# Antiviral innate immune response receptor RIG-I (Rigi) in Mus musculus [Q6Q899]

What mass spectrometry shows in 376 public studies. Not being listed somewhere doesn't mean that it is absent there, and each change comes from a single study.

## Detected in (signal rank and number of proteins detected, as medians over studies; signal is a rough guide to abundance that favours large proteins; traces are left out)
liver sinusoidal endothelial cells	#240 of 6500 (1 study)
pericytes	#410 of 5000 (1 study)
liver endothelial cells	#370 of 4100 (1 study)
naive CD4+ T cells	#370 of 3500 (4 studies, 250 to 720)
cortical astrocytes	#580 of 6500 (1 study)
skin fibroblasts	#550 of 5400 (1 study)
bEnd.3 cells	#620 of 5300 (2 studies, 470 to 770)
spleen B cells	#680 of 5900 (2 studies, 560 to 800)
B cells	#620 of 4700 (2 studies, 470 to 760)
preosteoclasts	#670 of 5600 (1 study)
forebrain	#970 of 7600 (1 study)
CD4+ T cells	#880 of 6100 (9 studies, middle half 620 to 1600)
naive CD8+ T cells	#780 of 4700 (2 studies, 770 to 780)
spinal cord macrophages	#1000 of 8400 (1 study)
T cells	#900 of 6100 (3 studies, 620 to 3500)
dendritic cells	#280 of 560 (1 study)
lung tumor	#920 of 5500 (1 study)
natural killer cells	#840 of 4600 (2 studies, 840 to 850)
glomeruli	#1300 of 9700 (1 study)
MH22a cells	#1000 of 6300 (1 study)
spleen T cells	#750 of 3300 (1 study)
alveolar type 2 cells	#820 of 3700 (1 study)
dorsal root ganglion macrophages	#590 of 1900 (1 study)
splenic CD4+ T cells	#570 of 1700 (1 study)
mast cells	#1200 of 6600 (1 study)
cultured microglia	#1200 of 7000 (1 study)
lung	#1200 of 6000 (16 studies, middle half 1000 to 1600)
marginal zone B cells	#1100 of 4900 (1 study)
blood basophils	#980 of 3700 (1 study)
splenic marginal zone B cells	#1100 of 4900 (1 study)
activated B cells	#1400 of 7800 (2 studies, 910 to 2000)
activated CD4+ T cells	#1100 of 4600 (2 studies)
lung neutrophils	#1000 of 4000 (2 studies, 710 to 1400)
immortalized bone marrow-derived macrophages	#1100 of 4400 (5 studies, 780 to 3800)
spleen	#1400 of 6600 (11 studies, middle half 790 to 1700)
bone marrow-derived macrophages	#1100 of 4300 (10 studies, middle half 730 to 1300)
cortical thymic epithelial cells	#920 of 2900 (1 study)
peritoneal mast cells	#1200 of 4700 (1 study)
peritoneal exudate cells	#1200 of 4700 (1 study)
lymph node T cells	#1500 of 7000 (1 study)
kidney glomerulus	#1700 of 8800 (1 study)
lung fibroblasts	#1600 of 7100 (1 study)
splenic red pulp macrophages	#1500 of 6400 (1 study)
CD8+ T cells	#1700 of 6500 (12 studies, middle half 1100 to 2000)
glomerular endothelial cells	#1300 of 4000 (1 study)
thymus	#1900 of 7800 (3 studies, 1800 to 1900)
bone marrow-derived dendritic cells (Mus musculus with Murine coronavirus)	#1100 of 2600 (1 study)
NSC-34 cells	#1700 of 6300 (1 study)
diaphragm	#1700 of 6100 (1 study)
fetal liver HSPCs	#1300 of 3800 (1 study)
peritoneal macrophages	#1800 of 6800 (1 study)
nucleus pulposus	#1500 of 4300 (1 study)
activated splenocytes	#1600 of 5000 (1 study)
Hepa 1-6 cells	#2000 of 7800 (1 study)
RAW264.7 cells	#1600 of 5100 (4 studies, 820 to 3000)
podocytes	#1700 of 5500 (2 studies, 1500 to 1900)
mesangial cells	#1400 of 3500 (1 study)
preMegE bone marrow progenitors	#1500 of 4200 (1 study)
bone marrow	#2100 of 7600 (2 studies, 1900 to 2200)
muscle	#1400 of 3500 (1 study)
bone marrow neutrophils	#1500 of 4000 (3 studies, 1100 to 2300)
N9 microglia	#1900 of 6300 (1 study)
ileum	#1900 of 6100 (1 study)
liver	#1800 of 5200 (67 studies, middle half 1200 to 2200)
Th2 cells	#2200 of 7200 (2 studies, 1800 to 2500)
calvarial osteoblasts	#1800 of 4800 (1 study)
subcutaneous white adipose tissue	#2000 of 6100 (3 studies, 1900 to 2400)
bone marrow monocytes	#1700 of 4100 (1 study)
large intestine	#2200 of 7300 (1 study)
Ba/F3 cells	#2000 of 5700 (1 study)
submandibular gland	#1600 of 3900 (1 study)
epididymal white adipose tissue	#1800 of 4800 (3 studies, 1600 to 2800)
bone marrow-derived dendritic cells	#1300 of 2600 (1 study)
Paneth cells (Mus musculus with Salmonella enterica)	#1800 of 4600 (1 study)
kidney (Mus musculus with Mouse kidney parvovirus)	#1200 of 2100 (1 study)
subcutaneous adipose tissue	#2500 of 8700 (1 study)
alveolar macrophages	#1700 of 4000 (1 study)
cerebrospinal fluid	#1400 of 2800 (1 study)
jejunum	#2400 of 7600 (2 studies, 1500 to 3200)
thoracic aorta	#2500 of 7900 (1 study)
embryonic fibroblasts	#2200 of 6500 (17 studies, middle half 1800 to 3000)
small intestine	#2200 of 6000 (2 studies, 1300 to 3000)
hepatocytes	#2400 of 7100 (2 studies, 1000 to 3700)
cytotoxic T cells	#2300 of 6600 (5 studies, 1500 to 2500)
blood myeloid cells	#2200 of 6000 (1 study)
Paneth cells	#1900 of 4600 (1 study)
LM3 cells	#2200 of 5800 (1 study)
visceral adipose tissue	#2700 of 8700 (1 study)
sciatic nerve	#2000 of 5000 (2 studies, 2000 to 2100)
RAW264.7 cells (Mus musculus with Streptococcus suis)	#1500 of 2800 (1 study)
heart left ventricle	#2000 of 5000 (3 studies, 1300 to 2400)
synovial fluid	#1300 of 2000 (1 study)
Hoxb8-derived macrophages	#2100 of 5100 (2 studies, 1200 to 3000)
hepatoma cells	#2800 of 8600 (1 study)
tenocytes	#2400 of 6200 (1 study)
colon	#1900 of 3900 (9 studies, middle half 1300 to 2200)
proximal colon	#2300 of 5900 (1 study)
astrocytes	#2400 of 6400 (2 studies, 2200 to 2600)
gonadal adipose tissue	#2400 of 6400 (1 study)
kidney	#2300 of 5800 (18 studies, middle half 1700 to 3100)
colon epithelial cells	#2500 of 6800 (3 studies, 2400 to 2500)
calvaria	#2100 of 4600 (1 study)
microglia	#2400 of 6100 (8 studies, middle half 1800 to 2600)
adipose tissue	#2500 of 6500 (1 study)
gastric epithelial cells	#2100 of 4400 (1 study)
right atrium	#2400 of 5500 (2 studies, 2100 to 2600)
brain endothelial cells	#2100 of 4300 (5 studies, 1200 to 2300)
ovary	#2700 of 6900 (2 studies, 1200 to 4100)
fibroblasts	#2600 of 6400 (2 studies, 2000 to 3200)
sublingual gland	#2000 of 3900 (1 study)
Th17 cells	#2500 of 6000 (1 study)
left atrium	#2400 of 5300 (2 studies, 2000 to 2700)
cecum	#2100 of 4200 (1 study)
heart	#2300 of 4800 (9 studies, middle half 2100 to 2700)
intestine	#2900 of 7600 (3 studies, 1900 to 3200)
preCFU-E bone marrow progenitors	#2200 of 4400 (1 study)
cancer-associated fibroblasts	#2500 of 5500 (1 study)
γδT17 cells	#2600 of 6100 (1 study)
femur	#2700 of 6200 (1 study)
distal colon	#2600 of 6000 (1 study)
forearm bone	#2700 of 6400 (1 study)
brown adipose tissue	#2500 of 5300 (6 studies, 1500 to 3500)
pancreas	#3100 of 7400 (2 studies, 2800 to 3300)
skin	#2600 of 5500 (2 studies, 1500 to 3800)
B16-F10 cells	#3100 of 7400 (1 study)
cardiomyocytes	#2700 of 5800 (2 studies, 2700 to 2800)
colon (Mus musculus with Citrobacter rodentium)	#2500 of 4700 (1 study)
glomerulus	#2600 of 5100 (4 studies, 1700 to 2900)
bone marrow inflammatory monocytes	#3000 of 6700 (1 study)
pelvis	#2900 of 6100 (1 study)
dorsal root ganglion	#3200 of 7600 (2 studies, 2500 to 3900)
pancreatic islets	#3200 of 7200 (4 studies, 1900 to 4100)
lineage-negative bone marrow cells	#2400 of 4000 (1 study)
right ventricle	#2600 of 4900 (2 studies, 2300 to 3000)
immortalized macrophages	#2200 of 3400 (2 studies, 1200 to 3300)
cortex	#3100 of 6700 (1 study)
primary hepatocytes	#2700 of 4900 (2 studies, 2200 to 3300)
stomach	#3400 of 7700 (3 studies, 2400 to 3700)
blood progenitor cells	#3600 of 8300 (1 study)
T-cell blasts	#2600 of 4100 (1 study)
pluripotent stem cells	#3400 of 7000 (1 study)
gonadal white adipocytes	#3600 of 7600 (1 study)
reprogrammed hepatocytes	#2600 of 3800 (1 study)
bone marrow pro/pre-B cells	#2700 of 4200 (1 study)
aorta	#2900 of 4600 (2 studies, 2500 to 3300)
left ventricle	#3000 of 4900 (3 studies, 2400 to 3600)
spermatogonia	#3700 of 7300 (1 study)
anterior presomitic mesoderm	#3900 of 7800 (1 study)
testis	#4300 of 9600 (2 studies, 2800 to 5800)
mammary xenograft tumor (Homo sapiens with Mus musculus)	#3900 of 8100 (1 study)
leukemia stem cells	#3400 of 6100 (2 studies, 2600 to 4300)
LLC cells	#3300 of 5500 (1 study)
intestinal epithelial cells	#3800 of 7300 (1 study)
C2C12 cells	#3900 of 7200 (1 study)
neural retina	#3400 of 5300 (1 study)
hippocampus	#3900 of 7000 (2 studies, 2800 to 5100)
IMG microglial cells	#4300 of 8100 (1 study)
NIH-3T3 cells	#3600 of 5500 (2 studies, 3000 to 4200)
brain	#4000 of 6800 (6 studies, 1700 to 5000)
B16 cells	#3600 of 5600 (1 study)
iKras PDAC cells	#3500 of 5100 (1 study)
somites	#4300 of 7800 (1 study)
cortical neurons	#3700 of 5400 (1 study)
skeletal muscle	#4400 of 7500 (2 studies, 4300 to 4500)
small cell lung cancer cells	#3900 of 5700 (1 study)
kidney tubules	#4300 of 6600 (1 study)
embryonic stem cells	#4200 of 6200 (2 studies, 3400 to 5000)
spermatocytes	#4600 of 7000 (1 study)
cerebral cortex	#4600 of 7000 (2 studies, 4400 to 4900)
posterior presomitic mesoderm	#5100 of 7400 (1 study)

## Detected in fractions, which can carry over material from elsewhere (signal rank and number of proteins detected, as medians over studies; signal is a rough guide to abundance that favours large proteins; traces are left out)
brain endothelial cells, extracellular vesicles	#340 of 4900 (1 study)
primary myoblasts, cytoplasm	#460 of 3800 (1 study)
liver, extracellular matrix	#560 of 2800 (1 study)
spleen, integral membranes	#550 of 2200 (1 study)
bone marrow neutrophils, neutrophil extracellular traps	#840 of 4600 (1 study)
pancreatic cancer cells, culture medium	#710 of 2800 (1 study)
small intestinal epithelial cells, cytosol	#1100 of 4900 (1 study)
bone marrow, cytoplasm	#1500 of 8000 (1 study)
lung, extracellular vesicles	#1000 of 3600 (1 study)
bone marrow neutrophils, neutrophil extracellular traps (Mus musculus with SFTS virus)	#1100 of 4200 (1 study)
liver, cytoplasm	#1500 of 6600 (1 study)
lung, nuclear extract	#1600 of 7400 (1 study)
heart left ventricle, soluble fraction	#1600 of 5500 (1 study)
brain microvessels, microvascular fragments	#2200 of 9100 (1 study)
liver, nuclear extract	#1900 of 6500 (1 study)

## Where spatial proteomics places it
cytoplasm	liver

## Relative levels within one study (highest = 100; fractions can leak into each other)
glomerular endothelial cells 100, mesangial cells 98, podocytes 47
liver 100, kidney 58, brain 30
spleen 100, thymus 15, lung 3
cultured microglia 100, microglia 28, BV-2 cells 1
liver 100, kidney 61, brain 22
lung 100, small intestine 65, spleen 58, subcutaneous white adipose tissue 43, down to brain 10
fractions of 4T1 cells: large extracellular vesicles 100, 2800 g pellet 58, small extracellular vesicles 50, blebbisomes 23, down to motile vesicles 13

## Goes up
trametinib plus nintedanib (3 days) vs untreated [secreted proteins in concentrated culture supernatant of mouse 9091 pancreatic cancer cells]: 1.6x (n=3)
rapamycin vs no rapamycin, both with anti-IgM + anti-CD40 + IL-4 [primary B cells from mouse lymph nodes, activated in culture]: 2x (n=3)
MYCi361 vs untreated, both activated [primary B cells from mouse lymph nodes]: 1.9x (n=3)
Compound 27 Elovl1 inhibitor (5 days) vs vehicle [cytoplasmic fraction of bone marrow cells from INR leukemic mice co-cultured with bone marrow endothelial cells]: 1.7x (n=3)
Compound 27 Elovl1 inhibitor (7 days) vs vehicle [membrane fraction of bone marrow cells from INR leukemic mice co-cultured with bone marrow endothelial cells]: 1.7x (n=3)
LPS vs untreated [bone marrow-derived macrophages of C57BL/6 mice differentiated in culture with CSF1]: 1.5x (n=3)
M1 polarisation vs M0, wild-type macrophages [conditioned medium (secretome) of cultured wild-type mouse bone marrow-derived macrophages]: 3.4x (n=4)
LPS (10 ng/ml, 24 h) vs untreated [bone marrow-derived macrophages differentiated in vitro with M-CSF from C57BL/6J mice]: 2x (n=4)
24 h starvation vs untreated [cultured Kras-driven mouse cancer cells (PMXS vector control line)]: 1.3x (n=3)
lysolecithin lesion at 14 dpi vs no injection [corpus callosum of mice]: quantified only in 14 dpi (n=5)
Beng50 vs untreated, wild-type cells [cultured mouse cells with wild-type ZNG1]: 1.9x (n=4)
Clpp knockout vs control, both with non-targeting siRNA [immortalized mouse embryonic fibroblasts]: 3.3x (n=3)
Clpp knockout plus Lonp1 knockdown vs control [immortalized mouse embryonic fibroblasts]: 1.8x (n=3)
24 h of epiblast-like cell induction vs untreated [mouse embryonic stem cells (E14TG2a) differentiated towards epiblast-like cells]: 2.6x (n=4)
XO vs XX wild type [female 1.8 XX mouse embryonic stem cells]: 1.8x (n=6)
Klhl13 and Dusp9 heterozygous deletion vs XX wild type [female 1.8 XX mouse embryonic stem cells]: 1.7x (n=6)
Ctu1 knockout vs control, both with 50 nM rapamycin [mouse EPP2 pancreatic cancer cells with doxycycline-induced Cas9]: 1.8x (n=5)
Elp3 knockout vs control, both with 50 nM rapamycin [mouse EPP2 pancreatic cancer cells with doxycycline-induced Cas9]: 1.9x (n=5)
50 nM rapamycin (40 h) vs DMSO in Ctu1 knockout cells [mouse EPP2 pancreatic cancer cells with doxycycline-induced Cas9]: 2.1x (n=5)
50 nM rapamycin (40 h) vs DMSO in Elp3 knockout cells [mouse EPP2 pancreatic cancer cells with doxycycline-induced Cas9]: 2.3x (n=5)
Sindbis-eGFP vector (72 h) vs PBS injection [organotypic hippocampal slice cultures from C57BL/6 mouse pups]: quantified only in Sindbis 72 h (n=6)
day 4 neutrophils vs day 0 progenitors, control cells [neutrophils differentiated from mouse Hoxb8 cells for 4 days vs mouse Hoxb8 cell-derived progenitors, before differentiation]: 5.4x (n=3)
LPS (24 h) vs untreated, in wild type cells [immortalized adult-derived mouse microglial (IMG) cells]: 6.3x (n=3)
LPS (24 h) vs untreated, in Kdm5b knockout cells [immortalized adult-derived mouse microglial (IMG) cells]: 6.9x (n=3)
Pam3CSK4 (100 ng/mL, 6 h) vs untreated [immortalized bone-marrow-derived macrophages from mice]: 2x (n=3)
extracellular Kdo2-lipid A (1 ng/mL, 24 h) vs untreated [immortalized bone-marrow-derived macrophages from mice]: 2x (n=3)
transfected Kdo2-lipid A (1 ng/mL, 24 h) vs untreated [immortalized bone-marrow-derived macrophages from mice]: 1.9x (n=3)
Pam3CSK4 priming then transfected Kdo2-lipid A vs untreated [immortalized bone-marrow-derived macrophages from mice]: 2.8x (n=3)
Pam3CSK4 priming then transfected lipid IVa vs untreated [immortalized bone-marrow-derived macrophages from mice]: 1.9x (n=3)
LPS (6 h) vs untreated [immortalized mouse macrophages (wild type)]: 2.4x (n=3)
LPS (24 h) vs untreated [immortalized mouse macrophages (wild type)]: 4x (n=3)
LPS (6 h) vs untreated, in MARCKS knockout cells [immortalized mouse macrophages with CRISPR MARCKS knockout]: 2.9x (n=3)
LPS (24 h) vs untreated, in MARCKS knockout cells [immortalized mouse macrophages with CRISPR MARCKS knockout]: 5.1x (n=3)
Mycobacterium tuberculosis infection (MOI 5, 24 h) vs uninfected [J774.2 mouse macrophage cells]: 2.1x (n=3)
unilateral ureteral obstruction vs sham operation [kidney of adult mice]: 4.8x (n=5)
sepsis-associated acute kidney injury vs sepsis without kidney injury, both 24 h after LPS [kidney of adult male C57BL/6 mice]: 1.6x (n=6)
HPRT1 DsiRNA lipid nanoparticles vs no lipid nanoparticles, wild type [liver of mice]: 3x (n=3)
HPRT1 DsiRNA lipid nanoparticles vs no lipid nanoparticles, LDLR knockout [liver of mice]: 2.2x (n=3)
hepatocyte-specific Atg7 knockout vs control [cytoplasmic fraction of livers from 3-month-old C57BL/6 mice]: 2.5x
Neisseria OMVs (50 µg/mL, 24 h) vs PBS [mouse macrophages in culture]: 6x (n=3)
CpG vs mock [MutuDC dendritic cell line from mouse]: quantified only in CpG (n=3)
IFN-γ and LPS (24 h) vs untreated [mouse RAW264.7 macrophage cell line]: 3.3x (n=3, technical repeats)
IFN-γ activation vs resting [phagosomes isolated from RAW264.7 mouse macrophages]: 5.8x (n=3)
LPS vs untreated, in ROSA control knockout cells [RAW264.7-Dox-Cas9 mouse macrophage cells with Cas9 induced by doxycycline]: 2.9x (n=3)
high-fat diet, L-NAME and chronic hypoxia vs standard chow diet [right ventricle of adult mice]: 2x (n=4)
chronic hypoxia added to high-fat diet and L-NAME vs high-fat diet and L-NAME alone [right ventricle of adult mice]: 1.6x (n=5)
4 weeks vs 1 week of age [spleen of C57BL/6J mice]: 3.2x (n=10)

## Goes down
activated vs naive [primary B cells from mouse lymph nodes]: 4.2x (n=3)
anti-CD40 (40 h) vs naive [B cells purified from lymph nodes of adult C57BL/6 mice]: 1.9x (n=3)
anti-CD40 + IL-4 (40 h) vs naive [B cells purified from lymph nodes of adult C57BL/6 mice]: 3.7x (n=3)
anti-IgM (40 h) vs naive [B cells purified from lymph nodes of adult C57BL/6 mice]: 6.2x (n=3)
anti-IgM + anti-CD40 (40 h) vs naive [B cells purified from lymph nodes of adult C57BL/6 mice]: 7.2x (n=3); this study has 2 more such comparisons
leukemia with heterozygous mutant IL7R vs control pro/pre-B cells [sorted CD45-intermediate B220-intermediate IgM-negative pro- and pre-B cell precursors from bone marrow of mice]: 1.7x (n=3)
CD3/CD28 activation for 24 h vs non-stimulated, empty vector [primary CD4+ T cells from mice transduced with an empty vector]: 1.9x (n=4)
CD3/CD28 activation for 48 h vs non-stimulated, empty vector [primary CD4+ T cells from mice transduced with an empty vector]: 2.7x (n=4)
CD3/CD28 stimulation for 48 h vs not stimulated, Foxk1 knockout [CD8+ T cells from wild-type mice]: 6.1x (n=4)
wild-type C. rodentium-attached cells (6 dpi) vs uninfected [EpCAM+ colonic epithelial cells sorted from distal colon of C57BL/6 mice]: 1.7x (n=3)
CRM12 C. rodentium-attached cells (6 dpi) vs uninfected [EpCAM+ colonic epithelial cells sorted from distal colon of C57BL/6 mice]: 1.9x (n=3)
Lonp1 siRNA knockdown (48 h) vs non-targeting siRNA [immortalized mouse embryonic fibroblasts]: 2.3x (n=3)
Lonp1 siRNA knockdown vs non-targeting siRNA, both in Clpp knockout cells [immortalized mouse embryonic fibroblasts]: 1.8x (n=3)
2i + LIF medium vs serum + LIF medium [46C mouse embryonic stem cells]: 3.1x (n=2)
epiblast-like cells (48 h differentiation) vs naive embryonic stem cells, both wild type [epiblast-like cells differentiated for 48 h from mouse J1 embryonic stem cells vs naive mouse J1 embryonic stem cells cultured in 2i/LIF]: 2.9x (n=3)
72 h vs 0 h [mouse embryonic stem cell-derived gastruloids]: 1.9x (n=3)
96 h vs 0 h [mouse embryonic stem cell-derived gastruloids]: 2.2x (n=3)
120 h vs 0 h [mouse embryonic stem cell-derived gastruloids]: quantified only in 0 h (n=3)
medium from Atg7 knockout adipocytes vs medium from wild type adipocytes, both on high-fat diet [medium conditioned for 24 h by gonadal white adipose tissue adipocytes from high-fat-diet-fed mice]: 2.1x (n=4)
hypoxia (10% O2) 24 h vs normoxia [mouse HL-1 cardiomyocyte cells]: 1.8x (n=3)
CCDC134 knockout vs control sgRen [Hoxb8-immortalized myeloid progenitors from C57BL/6 mice differentiated into macrophages in culture]: 1.8x (n=4)
Kdm5b knockout pool vs wild type, both with LPS for 24 h [immortalized adult-derived mouse microglial (IMG) cells]: 1.6x (n=3)
extracellular lipid IVa vs extracellular Kdo2-lipid A (1 ng/mL, 24 h) [immortalized bone-marrow-derived macrophages from mice]: 1.9x (n=3)
high-fat diet-induced obesity vs chow-fed control [inguinal white adipose tissue of adult male C57BL/6J mice]: 1.7x (n=5)
wild-type Citrobacter rodentium infection vs uninfected [intestinal epithelial cells isolated from the colon of mice]: 1.4x (n=2)
liver-specific Lonp1 knockout vs wild type [liver of mice]: 1.6x (n=3)
low arginine vs normal arginine medium, both with DMSO [mouse MBEC4 brain microvascular endothelial cells]: 2x (n=3)
low arginine vs normal arginine medium, both with GCN2iB [mouse MBEC4 brain microvascular endothelial cells]: 1.9x (n=3)
osmotic stress (sucrose 450 mosm/L, 24 h) vs control medium, both Bpgm knockdown [mouse embryonic fibroblast (MEF) cells]: 1.7x (n=5)
24 h activation with anti-CD3/CD28 vs resting, young mice [naive CD4+ T cells purified from spleens of mice]: 3.4x (n=3)
Tekt5 knockout vs wild type [epididymal spermatozoa of adult C57BL/6J mice]: 3x (n=3)
activated (CD11a-positive) vs control (CD11a-negative) CD4+ T cells, in wild-type mice [flow-sorted splenic CD4+ T cells from Plasmodium chabaudi-infected mice at day 6 of infection]: 3x (n=3)
activated (CD11a-positive) vs control (CD11a-negative) CD4+ T cells, in P2rx7 knockout mice [flow-sorted splenic CD4+ T cells from Plasmodium chabaudi-infected mice at day 6 of infection]: 2.7x (n=3)
cold (5 °C) vs thermoneutral (30 °C), 3 weeks [subcutaneous white adipose tissue of male C57BL/6J mice]: 1.6x (n=5)
corneal abrasion (18 h) vs basal, in Pax6+/- mutant mice [tears of adult male mice]: 2.3x (n=5)

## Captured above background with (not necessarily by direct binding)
BMAL1 pull-down vs IgG control, ZT7 [chromatin immunoprecipitates from formaldehyde-crosslinked liver of C57BL/6N mice]: 2.5x (n=4)
CLOCK pull-down vs IgG control, ZT7 [chromatin immunoprecipitates from formaldehyde-crosslinked liver of C57BL/6N mice]: 2.7x (n=4)
poly(A:U) vs poly(U) [nucleic acid affinity pull-downs from lysates of mouse RAW 264.7 macrophages]: 6300x (n=4)
5' triphosphate ssRNA vs 5' hydroxyl ssRNA [nucleic acid affinity pull-downs from lysates of mouse RAW 264.7 macrophages]: 210x (n=4)
5' triphosphate dsRNA vs 5' hydroxyl dsRNA [nucleic acid affinity pull-downs from lysates of mouse RAW 264.7 macrophages]: 8.2x (n=4)
5' cap0 dsRNA vs 5' hydroxyl dsRNA [nucleic acid affinity pull-downs from lysates of mouse RAW 264.7 macrophages]: 3.4x (n=4)
B2 SINE 5' fragment RNA pull-down vs biotin-only pull-down [sciatic nerve axoplasm of mice, pulled down with biotinylated RNA]: 2.9x (n=3)
B2 SINE 3' fragment RNA pull-down vs biotin-only pull-down [sciatic nerve axoplasm of mice, pulled down with biotinylated RNA]: 2.3x (n=3)

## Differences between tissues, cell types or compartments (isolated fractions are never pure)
MoVes vs small EVs [extracellular vesicles from mouse 4T1 breast cancer cells]: 3.4x lower (n=3)
MoVes vs large EVs [extracellular vesicles from mouse 4T1 breast cancer cells]: 8.7x lower (n=3)
CD11b-high vs CD11b-low precursors, both from control mice [Mus musculus bone marrow monocytes]: 1.5x higher (n=4)
isolated brain endothelial cells vs full brain tissue [Mus musculus]: 65x higher (n=4)
GFP-positive interneurons vs GFP-negative cells, both from sham mice [Mus musculus]: 2.2x higher (n=6)
kidney vs brain [Mus musculus]: 1.9x higher (n=2)
kidney vs brain [Mus musculus]: 2.8x higher (n=2)
kidney vs liver, ZT4 [Mus musculus nuclear extract]: 2.6x lower (n=3)
kidney vs liver, ZT7 [Mus musculus nuclear extract]: 2.6x lower (n=3)
left atrium vs left ventricle [heart tissue of mice]: 1.6x higher (n=3)
liver vs brain [Mus musculus]: 3.4x higher (n=2)
liver vs brain [Mus musculus]: 4.5x higher (n=2)
pDC vs cDC2 [Mus musculus]: 3.2x lower (n=4)
podocytes vs endothelial cells [Mus musculus]: 2.2x lower (n=5)
preCFU-E vs preMegE, both wild type [Mus musculus]: 2.1x lower (n=3)
thymus vs spleen [Mus musculus]: 7.4x lower (n=3)

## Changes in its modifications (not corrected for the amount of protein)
Y854 phosphotyrosine (Q6Q899): Fgfr2 lacking exon 18 vs full-length Fgfr2 [mouse NMuMG mammary epithelial cells stably expressing the indicated construct]: 2.8x lower (n=3)